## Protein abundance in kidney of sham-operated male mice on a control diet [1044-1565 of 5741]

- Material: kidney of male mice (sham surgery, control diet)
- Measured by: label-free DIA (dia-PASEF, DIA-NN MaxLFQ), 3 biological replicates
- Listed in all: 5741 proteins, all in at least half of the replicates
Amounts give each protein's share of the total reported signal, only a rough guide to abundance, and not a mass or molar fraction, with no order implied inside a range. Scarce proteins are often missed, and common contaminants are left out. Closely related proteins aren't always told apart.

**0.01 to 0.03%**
gene_name	description
Aadac	Arylacetamide deacetylase
Aars1	Alanine--tRNA ligase, cytoplasmic
Abhd16a	Phosphatidylserine lipase ABHD16A
Abi1	Abl interactor 1
Acadsb	Short/branched chain specific acyl-CoA dehydrogenase, mitochondrial
Acsf3	Malonate--CoA ligase ACSF3, mitochondrial
Acss2	Acetyl-coenzyme A synthetase, cytoplasmic
Acss3	Acyl-CoA synthetase short-chain family member 3, mitochondrial
Actr1b	Beta-centractin
Add1	Alpha-adducin
Add3	Gamma-adducin
Afg1l	AFG1-like ATPase
Afg3l2	Mitochondrial inner membrane m-AAA protease component AFG3L2
Aga	N(4)-(beta-N-acetylglucosaminyl)-L-asparaginase
Agk	Acylglycerol kinase, mitochondrial
Agpat1	1-acyl-sn-glycerol-3-phosphate acyltransferase alpha
Agpat3	1-acyl-sn-glycerol-3-phosphate acyltransferase gamma
Agrn	Agrin
Ahsa1	Activator of 90 kDa heat shock protein ATPase homolog 1
Akr1b7	Aldo-keto reductase family 1 member B7
Akr1c18	Aldo-keto reductase family 1 member C18
Alad	Delta-aminolevulinic acid dehydratase
Alpl	Alkaline phosphatase, tissue-nonspecific isozyme
Ambp	Protein AMBP
Amn	Protein amnionless
Ankfy1	Rabankyrin-5
Anp32b	Acidic leucine-rich nuclear phosphoprotein 32 family member B
Ap3b1	AP-3 complex subunit beta-1
Apmap	Adipocyte plasma membrane-associated protein
Apob	Apolipoprotein B-100
Apoe	Apolipoprotein E
Arcn1	Coatomer subunit delta
Arf6	ADP-ribosylation factor 6
Arfip1	Arfaptin-1
Arhgap1	Rho GTPase-activating protein 1
Arhgdib	Rho GDP-dissociation inhibitor 2
Arl8a	ADP-ribosylation factor-like protein 8A
Arpc1a	Actin-related protein 2/3 complex subunit 1A
Arpc1b	Actin-related protein 2/3 complex subunit 1B
Arpc5l	Actin-related protein 2/3 complex subunit 5-like protein
Arsb	Arylsulfatase B
As3mt	Arsenite methyltransferase
Asah1	Acid ceramidase
Asph	Aspartyl/asparaginyl beta-hydroxylase
Atp2b1	Plasma membrane calcium-transporting ATPase 1
Atp5f1e	ATP synthase F(1) complex subunit epsilon, mitochondrial
Atp6ap1	V-type proton ATPase subunit S1
Atp6v0a4	V-type proton ATPase 116 kDa subunit a 4
Bcam	Basal cell adhesion molecule
Bckdhb	2-oxoisovalerate dehydrogenase subunit beta, mitochondrial
Blmh	Bleomycin hydrolase
Bub3	Mitotic checkpoint protein BUB3
C5	Complement C5
Ca1	Carbonic anhydrase 1
Ca14	Carbonic anhydrase 14
Ca4	Carbonic anhydrase 4
Cadm4	Cell adhesion molecule 4
Calm1/Calm2/Calm3	Calmodulin-1
Camk2d	Calcium/calmodulin-dependent protein kinase type II subunit delta
Cand1	Cullin-associated NEDD8-dissociated protein 1
Capn1	Calpain-1 catalytic subunit
Capns1	Calpain small subunit 1
Caprin1	Caprin-1
Cask	Peripheral plasma membrane protein CASK
Casp6	Caspase-6
Cavin1	Caveolae-associated protein 1
Ccdc51	Mitochondrial potassium channel
Cdh1	Cadherin-1
Ces1c	Carboxylesterase 1C
Cfh	Complement factor H
Chchd4	Mitochondrial intermembrane space import and assembly protein 40
Chkb	Choline/ethanolamine kinase
Chmp1b1	Charged multivesicular body protein 1B1
Chp1	Calcineurin B homologous protein 1
Clic5	Chloride intracellular channel protein 5
Clmn	Calmin
Clpb	Mitochondrial disaggregase
Clptm1	Putative lipid scramblase CLPTM1
Clpx	ATP-dependent clpX-like chaperone, mitochondrial
Cltb	Clathrin light chain B
Cltrn	Collectrin
Cluh	Clustered mitochondria protein homolog
Cmpk2	UMP-CMP kinase 2, mitochondrial
Cnn3	Calponin-3
Coa3	Cytochrome c oxidase assembly factor 3 homolog, mitochondrial
Coa7	Cytochrome c oxidase assembly factor 7
Cobll1	Cordon-bleu protein-like 1
Col14a1	Collagen alpha-1(XIV) chain
Col15a1	Collagen alpha-1(XV) chain
Commd2	COMM domain-containing protein 2
Commd3	COMM domain-containing protein 3
Copb1	Coatomer subunit beta
Cope	Coatomer subunit epsilon
Copg1	Coatomer subunit gamma-1
Cops3	COP9 signalosome complex subunit 3
Coq4	Ubiquinone biosynthesis protein COQ4 homolog, mitochondrial
Coq6	Ubiquinone biosynthesis monooxygenase COQ6, mitochondrial
Coro1b	Coronin-1B
Coro1c	Coronin-1C
Cox6c	Cytochrome c oxidase subunit 6C
Cpne3	Copine-3
Cpq	Carboxypeptidase Q
Cpt1b	Carnitine O-palmitoyltransferase 1, muscle isoform
Cr1l	Complement component receptor 1-like protein
Crk	Adapter molecule crk
Csde1	Cold shock domain-containing protein E1
Cse1l	Exportin-2
Csrp2	Cysteine and glycine-rich protein 2
Ctnnd1	Catenin delta-1
Ctsz	Cathepsin Z
Cyfip2	Cytoplasmic FMR1-interacting protein 2
Cyp4a10	Cytochrome P450 4A10
Cyp51a1	Lanosterol 14-alpha demethylase
Cyp7b1	Cytochrome P450 7B1
Dap3	Small ribosomal subunit protein mS29
Dcn	Decorin
Dctn3	Dynactin subunit 3
Ddah2	Putative hydrolase DDAH2
Ddc	Aromatic-L-amino-acid decarboxylase
Derl1	Derlin-1
Dhtkd1	2-oxoadipate dehydrogenase complex component E1
Dhx15	ATP-dependent RNA helicase DHX15
Dlg1	Disks large homolog 1
Dmtn	Dematin
Dnaja1	DnaJ homolog subfamily A member 1
Dnajb11	DnaJ homolog subfamily B member 11
Dnajc11	DnaJ homolog subfamily C member 11
Dnajc12	DnaJ homolog subfamily C member 12
Dnajc3	DnaJ homolog subfamily C member 3
Dnm1l	Dynamin-1-like protein
Dync1li1	Cytoplasmic dynein 1 light intermediate chain 1
Ecsit	Evolutionarily conserved signaling intermediate in Toll pathway, mitochondrial
Eea1	Early endosome antigen 1
Eef1b	Elongation factor 1-beta
Eef1d	Elongation factor 1-delta
Ehd3	EH domain-containing protein 3
Eif2s1	Eukaryotic translation initiation factor 2 subunit 1
Eif3b	Eukaryotic translation initiation factor 3 subunit B
Eif3g	Eukaryotic translation initiation factor 3 subunit G
Eif3i	Eukaryotic translation initiation factor 3 subunit I
Eif3l	Eukaryotic translation initiation factor 3 subunit L
Eif4a2	Eukaryotic initiation factor 4A-II
Eif4b	Eukaryotic translation initiation factor 4B
Eif4e	Eukaryotic translation initiation factor 4E
Eif4g1	Eukaryotic translation initiation factor 4 gamma 1
Eif5a	Eukaryotic translation initiation factor 5A-1
Elavl1	ELAV-like protein 1
Emc1	ER membrane protein complex subunit 1
Emc2	ER membrane protein complex subunit 2
Emc7	Endoplasmic reticulum membrane protein complex subunit 7
Emilin1	EMILIN-1
Entpd1	Ectonucleoside triphosphate diphosphohydrolase 1
Epb41l1	Band 4.1-like protein 1
Epb41l5	Band 4.1-like protein 5
Epcam	Epithelial cell adhesion molecule
Ephx1	Epoxide hydrolase 1
Eps8l2	Epidermal growth factor receptor kinase substrate 8-like protein 2
Erp29	Endoplasmic reticulum resident protein 29
Etf1	Eukaryotic peptide chain release factor subunit 1
Faf2	FAS-associated factor 2
Fam210a	Protein FAM210A
Farp1	FERM, ARHGEF and pleckstrin domain-containing protein 1
Farsa	Phenylalanine--tRNA ligase alpha subunit
Fermt2	Fermitin family homolog 2
Fggy	FGGY carbohydrate kinase domain-containing protein
Fis1	Mitochondrial fission 1 protein
Fkbp2	Peptidyl-prolyl cis-trans isomerase FKBP2
Fkbp3	Peptidyl-prolyl cis-trans isomerase FKBP3
Fkbp4	Peptidyl-prolyl cis-trans isomerase FKBP4
Fkbp5	Peptidyl-prolyl cis-trans isomerase FKBP5
Flot1	Flotillin-1
Fmo5	Flavin-containing monooxygenase 5
Fundc2	FUN14 domain-containing protein 2
Fut8	Alpha-(1,6)-fucosyltransferase
Galk1	Galactokinase
Gcnt1	Beta-1,3-galactosyl-O-glycosyl-glycoprotein beta-1,6-N-acetylglucosaminyltransferase
Gde1	Glycerophosphodiester phosphodiesterase 1
Gfer	FAD-linked sulfhydryl oxidase ALR
Gfm1	Elongation factor G, mitochondrial
Gfpt1	Glutamine--fructose-6-phosphate aminotransferase [isomerizing] 1
Gfus	GDP-L-fucose synthase
Ggct	Gamma-glutamylcyclotransferase
Ghitm	Growth hormone-inducible transmembrane protein
Gldc	Glycine dehydrogenase (decarboxylating), mitochondrial
Glg1	Golgi apparatus protein 1
Glrx3	Glutaredoxin-3
Gmds	GDP-mannose 4,6 dehydratase
Gmfb	Glia maturation factor beta
Gmppb	Mannose-1-phosphate guanylyltransferase catalytic subunit beta
Gnaq	Guanine nucleotide-binding protein G(q) subunit alpha
Gnb1	Guanine nucleotide-binding protein G(I)/G(S)/G(T) subunit beta-1
Gpd1l	Glycerol-3-phosphate dehydrogenase 1-like protein
Gpt	Alanine aminotransferase 1
Gsta4	Glutathione S-transferase A4
Gstm2	Glutathione S-transferase Mu 2
Gsto1	Glutathione S-transferase omega-1
Guk1	Guanylate kinase
H6pd	GDH/6PGL endoplasmic bifunctional protein
Hacd3	Very-long-chain (3R)-3-hydroxyacyl-CoA dehydratase 3
Hars1	Histidine--tRNA ligase, cytoplasmic
Hdac1	Histone deacetylase 1
Hdhd2	Haloacid dehalogenase-like hydrolase domain-containing protein 2
Hdhd3	Haloacid dehalogenase-like hydrolase domain-containing protein 3
Hdlbp	Vigilin
Hebp1	Heme-binding protein 1
Hmgb2	High mobility group protein B2
Hnrnpf	Heterogeneous nuclear ribonucleoprotein F
Hnrnph2	Heterogeneous nuclear ribonucleoprotein H2
Hnrnpll	Heterogeneous nuclear ribonucleoprotein L-like
Hp1bp3	Heterochromatin protein 1-binding protein 3
Hpd	4-hydroxyphenylpyruvate dioxygenase
Hprt1	Hypoxanthine-guanine phosphoribosyltransferase
Hras	GTPase HRas
Hscb	Iron-sulfur cluster co-chaperone protein HscB
Hsd11b1	11-beta-hydroxysteroid dehydrogenase 1
Hspb1	Heat shock protein beta-1
Hsph1	Heat shock protein 105 kDa
Htra2	Serine protease HTRA2, mitochondrial
Iars1	Isoleucine--tRNA ligase, cytoplasmic
Iba57	Iron-sulfur cluster assembly factor IBA57, mitochondrial
Ide	Insulin-degrading enzyme
Igf2r	Cation-independent mannose-6-phosphate receptor
Igfbp7	Insulin-like growth factor-binding protein 7
Impa1	Inositol monophosphatase 1
Iqgap2	Ras GTPase-activating-like protein IQGAP2
Isoc1	Isochorismatase domain-containing protein 1
Ist1	IST1 homolog
Isyna1	Inositol-3-phosphate synthase 1
Itga1	Integrin alpha-1
Itga3	Integrin alpha-3
Itga6	Integrin alpha-6
Itpr1	Inositol 1,4,5-trisphosphate-gated calcium channel ITPR1
Kars1	Lysine--tRNA ligase
Kcnj16	Inward rectifier potassium channel 16
Kpnb1	Importin subunit beta-1
Krt19	Keratin, type I cytoskeletal 19
Krt7	Keratin, type II cytoskeletal 7
L2hgdh	L-2-hydroxyglutarate dehydrogenase, mitochondrial
Lama5	Laminin subunit alpha-5
Lamb2	Laminin subunit beta-2
Lamc1	Laminin subunit gamma-1
Lamtor1	Ragulator complex protein LAMTOR1
Lamtor3	Ragulator complex protein LAMTOR3
Lbr	Delta(14)-sterol reductase LBR
Letmd1	LETM1 domain-containing protein 1
Lgmn	Legumain
Lin7c	Protein lin-7 homolog C
Lpcat3	Lysophospholipid acyltransferase 5
Lpp	Lipoma-preferred partner homolog
Lrba	Lipopolysaccharide-responsive and beige-like anchor protein
Lrrc59	Leucine-rich repeat-containing protein 59
Lsm12	Protein LSM12
Luc7l3	Luc7-like protein 3
Lum	Lumican
Lztfl1	Leucine zipper transcription factor-like protein 1
Magoh/Magohb	Protein mago nashi homolog
Maoa	Amine oxidase [flavin-containing] A
Mapk14	Mitogen-activated protein kinase 14
Mapre1	Microtubule-associated protein RP/EB family member 1
Mark3	MAP/microtubule affinity-regulating kinase 3
Matr3	Matrin-3
Mbnl1	Muscleblind-like protein 1
Mcat	Malonyl-CoA-acyl carrier protein transacylase, mitochondrial
Mcur1	Mitochondrial calcium uniporter regulator 1
Me3	NADP-dependent malic enzyme, mitochondrial
Mecr	Enoyl-[acyl-carrier-protein] reductase, mitochondrial
Memo1	Protein MEMO1
Metap2	Methionine aminopeptidase 2
Micos13	MICOS complex subunit MIC13
Mix23	Protein MIX23
Mmaa	Methylmalonic aciduria type A homolog, mitochondrial
Mogs	Mannosyl-oligosaccharide glucosidase
Mrpl14	Large ribosomal subunit protein uL14m
Mrpl17	Large ribosomal subunit protein bL17m
Mrpl50	Large ribosomal subunit protein mL50
Mrpl9	Large ribosomal subunit protein bL9m
Mrps27	Small ribosomal subunit protein mS27
Mrps28	Small ribosomal subunit protein bS1m
Mrps31	Small ribosomal subunit protein mS31
Mrps5	Small ribosomal subunit protein uS5m
Mrps6	Small ribosomal subunit protein bS6m
Msrb2	Methionine-R-sulfoxide reductase B2, mitochondrial
Mtatp6	ATP synthase F(0) complex subunit a
Mtch1	Mitochondrial carrier homolog 1
Mtfr1l	Mitochondrial fission regulator 1-like
Mtx2	Metaxin-2
Myg1	MYG1 exonuclease
Myh14	Myosin-14
Mylk	Myosin light chain kinase, smooth muscle
Myo1d	Unconventional myosin-Id
Myo7b	Unconventional myosin-VIIb
Nadk2	NAD kinase 2, mitochondrial
Napa	Alpha-soluble NSF attachment protein
Napg	Gamma-soluble NSF attachment protein
Ncln	BOS complex subunit NCLN
Ndufa5	NADH dehydrogenase [ubiquinone] 1 alpha subcomplex subunit 5
Ndufaf1	Complex I intermediate-associated protein 30, mitochondrial
Ndufaf2	NADH dehydrogenase [ubiquinone] 1 alpha subcomplex assembly factor 2
Ndufaf4	NADH dehydrogenase [ubiquinone] 1 alpha subcomplex assembly factor 4
Ndufaf7	Protein arginine methyltransferase NDUFAF7, mitochondrial
Nherf2	Na(+)/H(+) exchange regulatory cofactor NHE-RF2
Nipsnap3b	Protein NipSnap homolog 3B
Nln	Neurolysin, mitochondrial
Nomo1	BOS complex subunit NOMO1
Nop53	Ribosome biogenesis protein NOP53
Npepps	Puromycin-sensitive aminopeptidase
Npm1	Nucleophosmin
Nptn	Neuroplastin
Nqo1	NAD(P)H dehydrogenase [quinone] 1
Nqo2	Ribosyldihydronicotinamide dehydrogenase [quinone]
Nubpl	Iron-sulfur cluster transfer protein NUBPL
Nudt4	Diphosphoinositol polyphosphate phosphohydrolase 2
Ola1	Obg-like ATPase 1
Opa3	Optic atrophy 3 protein homolog
Oxsr1	Serine/threonine-protein kinase OSR1
Pacsin3	Protein kinase C and casein kinase II substrate protein 3
Papss1	Bifunctional 3'-phosphoadenosine 5'-phosphosulfate synthase 1
Parl	Presenilin-associated rhomboid-like protein, mitochondrial
Pcmt1	Protein-L-isoaspartate(D-aspartate) O-methyltransferase
Pctp	Phosphatidylcholine transfer protein
Pdcd10	Programmed cell death protein 10
Pdcd6	Programmed cell death protein 6
Pdcd6ip	Programmed cell death 6-interacting protein
Pdk2	[Pyruvate dehydrogenase (acetyl-transferring)] kinase isozyme 2, mitochondrial
Pdk3	[Pyruvate dehydrogenase (acetyl-transferring)] kinase isozyme 3, mitochondrial
Pdlim2	PDZ and LIM domain protein 2
Pdzd11	PDZ domain-containing protein 11
Pex11a	Peroxisomal membrane protein 11A
Pfas	Phosphoribosylformylglycinamidine synthase
Pfkp	ATP-dependent 6-phosphofructokinase, platelet type
Pgd	6-phosphogluconate dehydrogenase, decarboxylating
Picalm	Phosphatidylinositol-binding clathrin assembly protein
Pip4k2c	Phosphatidylinositol 5-phosphate 4-kinase type-2 gamma
Pitpna	Phosphatidylinositol transfer protein alpha isoform
Pklr	Pyruvate kinase PKLR
Plec	Plectin
Plvap	Plasmalemma vesicle-associated protein
Pnpt1	Polyribonucleotide nucleotidyltransferase 1, mitochondrial
Poldip2	Polymerase delta-interacting protein 2
Ppcs	Phosphopantothenate--cysteine ligase
Ppic	Peptidyl-prolyl cis-trans isomerase C
Ppm1b	Protein phosphatase 1B
Ppp1ca	Serine/threonine-protein phosphatase PP1-alpha catalytic subunit
Ppp5c	Serine/threonine-protein phosphatase 5
Preb	Guanine nucleotide-exchange factor SEC12
Prelp	Prolargin
Prkaca	cAMP-dependent protein kinase catalytic subunit alpha
Prkar2a	cAMP-dependent protein kinase type II-alpha regulatory subunit
Prxl2a	Peroxiredoxin-like 2A
Psma5	Proteasome subunit alpha type-5
Psmb1	Proteasome subunit beta type-1
Psmb5	Proteasome subunit beta type-5
Psmc3	26S proteasome regulatory subunit 6A
Psmc5	26S proteasome regulatory subunit 8
Psmd14	26S proteasome non-ATPase regulatory subunit 14
Psmd2	26S proteasome non-ATPase regulatory subunit 2
Psmd8	26S proteasome non-ATPase regulatory subunit 8
Ptcd3	Small ribosomal subunit protein mS39
Ptges2	Prostaglandin E synthase 2
Pth1r	Parathyroid hormone/parathyroid hormone-related peptide receptor
Pttg1ip	Pituitary tumor-transforming gene 1 protein-interacting protein
Pycr3	Pyrroline-5-carboxylate reductase 3
Pygb	Glycogen phosphorylase, brain form
Qars1	Glutamine--tRNA ligase
Rab1a	Ras-related protein Rab-1A
Rab3il1	Guanine nucleotide exchange factor for Rab-3A
Rabggta	Geranylgeranyl transferase type-2 subunit alpha
Rala	Ras-related protein Ral-A
Ralb	Ras-related protein Ral-B
Ranbp1	Ran-specific GTPase-activating protein
Ranbp2	E3 SUMO-protein ligase RanBP2
Rap1a	Ras-related protein Rap-1A
Rap1gap	Rap1 GTPase-activating protein 1
Rars1	Arginine--tRNA ligase, cytoplasmic
Rbbp4	Histone-binding protein RBBP4
Rbbp9	Serine hydrolase RBBP9
Rbm17	Splicing factor 45
Rbpms	RNA-binding protein with multiple splicing
Reep5	Receptor expression-enhancing protein 5
Reep6	Receptor expression-enhancing protein 6
Renbp	N-acylglucosamine 2-epimerase
Rhot2	Mitochondrial Rho GTPase 2
Rmdn3	Regulator of microtubule dynamics protein 3
Rnh1	Ribonuclease inhibitor
Rnpep	Aminopeptidase B
Rpl14	Large ribosomal subunit protein eL14
Rpl17	Large ribosomal subunit protein uL22
Rpl18	Large ribosomal subunit protein eL18
Rpl19	Large ribosomal subunit protein eL19
Rpl22	Large ribosomal subunit protein eL22
Rpl23	Large ribosomal subunit protein uL14
Rpl7a	Large ribosomal subunit protein eL8
Rpn2	Dolichyl-diphosphooligosaccharide--protein glycosyltransferase subunit 2
Rps21	Small ribosomal subunit protein eS21
Rps6ka3	Ribosomal protein S6 kinase alpha-3
Rps7	Small ribosomal subunit protein eS7
Rras2	Ras-related protein R-Ras2
Rrbp1	Ribosome-binding protein 1
Rtn4ip1	NAD(P)H oxidoreductase RTN4IP1, mitochondrial
S100a10	Protein S100-A10
Sacm1l	Phosphatidylinositol-3-phosphatase SAC1
Safb	Scaffold attachment factor B1
Sar1b	Small COPII coat GTPase SAR1B
Scamp2	Secretory carrier-associated membrane protein 2
Sdf2	Stromal cell-derived factor 2
Sdr39u1	Epimerase family protein SDR39U1
Sec11a	Signal peptidase complex catalytic subunit SEC11A
Sec13	Protein SEC13 homolog
Sec23b	Protein transport protein Sec23B
Sec61a1	Protein transport protein Sec61 subunit alpha isoform 1
Selenot	Thioredoxin reductase-like selenoprotein T
Serpina1b	Alpha-1-antitrypsin 1-2
Serpinf2	Alpha-2-antiplasmin
Set	Protein SET
Sf3b3	Splicing factor 3B subunit 3
Sfxn2	Sideroflexin-2
Sgk2	Serine/threonine-protein kinase Sgk2
Sgpl1	Sphingosine-1-phosphate lyase 1
Sh3bgrl	Adapter Sh3bgrl
Sigirr	Single Ig IL-1-related receptor
Skp1	S-phase kinase-associated protein 1
Slc12a7	Solute carrier family 12 member 7
Slc13a3	Na(+)/dicarboxylate cotransporter 3
Slc16a1	Monocarboxylate transporter 1
Slc22a2	Solute carrier family 22 member 2
Slc22a27	Solute carrier family 22 member 27
Slc25a15	Mitochondrial ornithine transporter 1
Slc25a16	Solute carrier family 25 member 16
Slc25a17	Peroxisomal membrane protein PMP34
Slc25a36	Solute carrier family 25 member 36
Slc25a42	Mitochondrial coenzyme A transporter SLC25A42
Slc33a1	Acetyl-coenzyme A transporter 1
Slc35a3	UDP-N-acetylglucosamine transporter
Slc5a10	Sodium/mannose cotransporter SLC5A10
Slc5a11	Sodium/myo-inositol cotransporter 2
Slc5a8	Sodium-coupled monocarboxylate transporter 1
Slc6a20b	Sodium- and chloride-dependent transporter XTRP3B
Smap1	Stromal membrane-associated protein 1
Smim20	Small integral membrane protein 20
Smpdl3a	Cyclic GMP-AMP phosphodiesterase SMPDL3A
Snrnp200	U5 small nuclear ribonucleoprotein 200 kDa helicase
Snrpd3	Small nuclear ribonucleoprotein Sm D3
Sntb2	Beta-2-syntrophin
Snx12	Sorting nexin-12
Snx2	Sorting nexin-2
Snx3	Sorting nexin-3
Sod3	Extracellular superoxide dismutase [Cu-Zn]
Sorbs1	Sorbin and SH3 domain-containing protein 1
Sorbs3	Vinexin
Spcs1	Signal peptidase complex subunit 1
Srm	Spermidine synthase
Srp68	Signal recognition particle subunit SRP68
Srsf10	Serine/arginine-rich splicing factor 10
Srsf4	Serine/arginine-rich splicing factor 4
Ssb	Lupus La protein homolog
Strap	Serine-threonine kinase receptor-associated protein
Stt3b	Dolichyl-diphosphooligosaccharide--protein glycosyltransferase subunit STT3B
Stx3	Syntaxin-3
Stx7	Syntaxin-7
Stxbp2	Syntaxin-binding protein 2
Stxbp3	Syntaxin-binding protein 3
Sub1	Activated RNA polymerase II transcriptional coactivator p15
Sugt1	Protein SGT1 homolog
Sult1c2	Sulfotransferase 1C2
Sumo3	Small ubiquitin-related modifier 3
Syncrip	Heterogeneous nuclear ribonucleoprotein Q
Tagln	Transgelin
Tango2	Transport and Golgi organization 2 homolog
Tars1	Threonine--tRNA ligase 1, cytoplasmic
Tbc1d10a	TBC1 domain family member 10A
Tbca	Tubulin-specific chaperone A
Tbcb	Tubulin-folding cofactor B
Tfam	Transcription factor A, mitochondrial
Timm13	Mitochondrial import inner membrane translocase subunit Tim13
Timm22	Mitochondrial import inner membrane translocase subunit Tim22
Timm29	Mitochondrial import inner membrane translocase subunit Tim29
Timm44	Mitochondrial import inner membrane translocase subunit TIM44
Timm9	Mitochondrial import inner membrane translocase subunit Tim9
Tln2	Talin-2
Tmem109	Voltage-gated monoatomic cation channel TMEM109
Tmem160	Transmembrane protein 160
Tmem176b	Transmembrane protein 176B
Tmem254	Transmembrane protein 254
Tmem33	Transmembrane protein 33
Tmt1b	Thiol S-methyltransferase TMT1B
Tmx1	Thioredoxin-related transmembrane protein 1
Tomm40	Mitochondrial import receptor subunit TOM40 homolog
Tomm70	Mitochondrial import receptor subunit TOM70
Tpd52	Tumor protein D52
Tpr	Nucleoprotein TPR
Trappc3	Trafficking protein particle complex subunit 3
Trim28	Transcription intermediary factor 1-beta
Tsn	Translin
Ttc36	Tetratricopeptide repeat protein 36
Ttc4	Tetratricopeptide repeat protein 4
Tubb5	Tubulin beta-5 chain
Txnrd2	Thioredoxin reductase 2, mitochondrial
Uap1	UDP-N-acetylhexosamine pyrophosphorylase
Uap1l1	UDP-N-acetylhexosamine pyrophosphorylase-like protein 1
Ube2l3	Ubiquitin-conjugating enzyme E2 L3
Ubfd1	Ubiquitin domain-containing protein UBFD1
Ubqln1	Ubiquilin-1
Ubxn1	UBX domain-containing protein 1
Uchl3	Ubiquitin carboxyl-terminal hydrolase isozyme L3
Ugdh	UDP-glucose 6-dehydrogenase
Ugt3a1	UDP-glucuronosyltransferase 3A1
Uqcrq	Cytochrome b-c1 complex subunit 8
Uroc1	Urocanate hydratase
Urod	Uroporphyrinogen decarboxylase
Ush1c	Harmonin
Uso1	General vesicular transport factor p115
Usp9x	Ubiquitin carboxyl-terminal hydrolase 9X
Vars1	Valine--tRNA ligase
Vill	Villin-like protein
Wars1	Tryptophan--tRNA ligase, cytoplasmic
Xpnpep1	Xaa-Pro aminopeptidase 1
Yars1	Tyrosine--tRNA ligase, cytoplasmic
Ybx3	Y-box-binding protein 3
Yes1	Tyrosine-protein kinase Yes
Yme1l1	ATP-dependent zinc metalloprotease YME1L1
Ythdf3	YTH domain-containing family protein 3
Ywhah	14-3-3 protein eta